# Sus scrofa MTARC1, Mitochondrial amidoxime-reducing component 1

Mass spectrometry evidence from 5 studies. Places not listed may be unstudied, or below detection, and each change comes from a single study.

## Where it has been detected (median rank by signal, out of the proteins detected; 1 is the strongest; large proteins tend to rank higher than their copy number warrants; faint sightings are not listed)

- pancreas; #2200 of 6500 (2 studies, 660 to 3700)
- pancreatic ductal organoids; #2500 of 8300 (1 study)
- liver; #2500 of 3700 (2 studies, 1200 to 3800)